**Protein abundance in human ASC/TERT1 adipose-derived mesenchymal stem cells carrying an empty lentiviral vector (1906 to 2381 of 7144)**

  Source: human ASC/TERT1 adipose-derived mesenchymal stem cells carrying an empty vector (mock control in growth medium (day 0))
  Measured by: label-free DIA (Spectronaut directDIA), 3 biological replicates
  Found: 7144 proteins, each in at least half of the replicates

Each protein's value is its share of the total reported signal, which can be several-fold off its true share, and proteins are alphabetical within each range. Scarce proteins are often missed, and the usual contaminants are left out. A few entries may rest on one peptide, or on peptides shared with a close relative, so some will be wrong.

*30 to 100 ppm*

  AAGAB
  AAK1
  ABCA8
  ABHD10
  ABRAXAS2
  ACACA
  ACAD9
  ACOX1
  ACTR10
  ACTR1B
  ACYP1
  ADGRG6
  AIDA
  AKAP10
  ALAD
  ALDH3B1
  AMOT
  ANKHD1
  ANP32E
  AP2S1
  AP3S1
  APIP
  APOL2
  APPL1
  APPL2
  ARAP1
  ARFGEF1
  ARFIP1
  ARHGEF2
  ARL6IP4
  ARPP19
  ARSA
  ASCC2
  ATAD1
  ATF1
  ATP2C1
  ATP5MJ
  ATP5PO
  ATP6V0A1
  ATP6V1F
  B4GALT1
  BABAM2
  BAG6
  BANF1
  BCLAF1
  BCS1L
  BICC1
  BID
  BIN1
  BLOC1S1
  BOP1
  BRIX1
  BYSL
  BZW2
  CASP8AP2
  CBFB
  CBLL1
  CC2D2B
  CCAR1
  CCDC22
  CCDC6
  CCDC93
  CD2AP
  CDC42EP4
  CDC42EP5
  CDK11A
  CDK6
  CEP152
  CHCHD1
  CHMP2B
  CHMP4A
  CIAPIN1
  CLPP
  CMBL
  CMC2
  CNOT10
  CNOT2
  COG6
  COL12A1
  COMMD9
  COPG2
  COPS6
  CORO7
  CPD
  CPOX
  CPSF7
  CPT1A
  CPT2
  CRK
  CRYL1
  CRYZL1
  CST3
  CSTF1
  CSTF2T
  CSTF3
  CYP51A1
  DAP3
  DARS2
  DCPS
  DCTN4
  DCTN5
  DDX19A
  DECR2
  DHCR24
  DHPS
  DHRS7
  DHX57
  DIS3
  DNAJB11
  DNAJC13
  DNAJC7
  DNPH1
  DPP9
  DUT
  DYNLT1
  DYNLT3
  EIF2B3
  ELMO2
  EMILIN1
  EML2
  EML3
  ENDOD1
  ENDOG
  ERBIN
  ERC1
  ERI3
  ESYT2
  EXOC1
  EXOC8
  EXOSC2
  EXOSC8
  FAF1
  FAF2
  FAM91A1
  FDXR
  FEN1
  FIS1
  FKBP8
  FTH1
  FTSJ3
  GALM
  GAPDHS
  GAR1
  GATD3
  GBF1
  GBP2
  GCDH
  GIGYF2
  GIT2
  GLIPR2
  GLS
  GLYR1
  GMDS
  GNPDA2
  GNPNAT1
  GOLGA3
  GOLGA4
  GORASP2
  GPAA1
  GPR107
  GRB2
  GSDMD
  GTF2F2
  GVINP1
  H3C1
  HBS1L
  HDHD2
  HEBP1
  HIBADH
  HINT2
  HIP1
  HK2
  HLA-C
  HOOK3
  HRH4
  HSDL2
  HSPBP1
  ICAM1
  ILVBL
  IMP3
  INPPL1
  IPO8
  IQCA1
  IRS2
  ITGA3
  ITGB5
  ITGBL1
  ITSN1
  IWS1
  JTB
  KDELR3
  KPNA4
  LACTB
  LACTB2
  LAMC1
  LEMD2
  LIN7C
  LIPA
  LNPK
  LXN
  LZTFL1
  MAB21L2
  MAGOH
  MAPK14
  MAPK3
  MARVELD1
  MCEE
  MFF
  MFGE8
  MGAT2
  MIX23
  MLEC
  MON2
  MPRIP
  MPST
  MRI1
  MRPL13
  MRPL17
  MRPL18
  MRPL22
  MRPL3
  MRPL35
  MRPL38
  MRPL41
  MRPL43
  MRPL47
  MRPL50
  MRPL53
  MT-ATP8
  MYBBP1A
  MYLK
  MYO5A
  MYO6
  MYOM1
  NAA10
  NBAS
  NCEH1
  NDRG3
  NDUFA3
  NDUFB5
  NDUFS2
  NEDD4
  NFU1
  NHLRC2
  NHP2
  NHSL1
  NIPSNAP2
  NOL3
  NPC1
  NPEPL1
  NQO2
  NRBP1
  NRDC
  NSUN2
  NT5DC2
  NUP107
  NUP133
  NUP153
  NUP35
  NUP37
  NUP85
  ODR4
  OGA
  OLFM3
  OPLAH
  OSBPL1A
  OSBPL3
  OSBPL9
  P3H4
  PANK4
  PAPSS1
  PDCD11
  PDE4DIP
  PDE6D
  PDLIM2
  PDXDC1
  PDXP
  PEF1
  PELP1
  PES1
  PHYKPL
  PIN4
  PITPNA
  PLIN2
  POGLUT1
  POGLUT3
  POLR2C
  POTEI
  PPAT
  PPCS
  PPFIBP1
  PPIC
  PPIE
  PPIG
  PPIL3
  PPM1A
  PPP1CC
  PPP1R9B
  PPP6R3
  PRKACB
  PRKCD
  PRPS1
  PRRC2C
  PRRX1
  PSIP1
  PSMB1
  PSMB3
  PSME3
  PSMF1
  PTGR2
  PTPN12
  PTRH2
  PUDP
  PURA
  PYCARD
  PYCR2
  PYCR3
  PYM1
  Putative uncharacterized protein LOC400499 (Q6ZTK2)
  QNG1
  RAB23
  RAB2A
  RAB32
  RAB3GAP1
  RABGAP1
  RABGGTB
  RALA
  RAP1A
  RAVER1
  RBM10
  RBM3
  RBMS1
  RBMXL1
  RDH11
  REEP5
  RER1
  RFC4
  RFLNB
  RHOT1
  RNF126
  ROCK1
  RPA1
  RPA2
  RPAP3
  RPF2
  RPL36AL
  RPRD1B
  RPS6KA3
  RRAGC
  RRP1
  RRP12
  RRP1B
  RRP8
  RTL8C
  SAMM50
  SASH1
  SCAI
  SCAMP4
  SCARB1
  SEC23B
  SEC24C
  SELENOH
  SEMA4C
  SEPHS1
  SERPINB8
  SGTB
  SHC1
  SLC11A2
  SLC16A3
  SLC25A11
  SLC25A22
  SLC35A4
  SLC44A1
  SMAGP
  SMARCA1
  SMARCC1
  SMARCC2
  SMC1A
  SMC3
  SNRNP27
  SNRPA
  SNW1
  SNX27
  SNX4
  SORBS2
  SPPL2A
  SQOR
  SREK1
  SRRM1
  SRSF10
  SSR3
  STAT6
  STEAP3
  STIM1
  STK3
  STOM
  STT3B
  STX12
  STXBP5
  SUMF1
  SUN2
  SUPT4H1
  SYNE1
  TAOK3
  TAX1BP3
  TBC1D15
  TBC1D2B
  TBC1D5
  TBCC
  TBCD
  TBK1
  TBL1XR1
  TBL3
  TCIRG1
  TGFB1I1
  THUMPD3
  THYN1
  TIMM10
  TIMM50
  TIMM8A
  TM9SF4
  TMED1
  TMED2
  TMEM167A
  TMEM214
  TMEM33
  TNFAIP8L3
  TOM1
  TRA2B
  TRAPPC2L
  TRAPPC3
  TRIM16
  TRIM21
  TRIP11
  TRMT10C
  TRPM4
  TSN
  TUBA4A
  TUBB4A
  TXNDC9
  UBA5
  UBE2D1/UBE2D4
  UBE3A
  UBL4A
  UBLCP1
  UCHL5
  UFC1
  UFD1
  UNC45A
  UQCRB
  USP24
  USP39
  VAMP5
  VAT1L
  VPS16
  VPS25
  VPS28
  VPS35L
  VPS36
  VPS51
  WASH2P
  WASHC3
  WASHC5
  WDFY1
  WDR18
  WTAP
  XRCC1
  YKT6
  YLPM1
  YTHDF3
  ZFYVE19
  ZMAT2
  ZNF207
  ZNF622
  ZNRD2
  ZPR1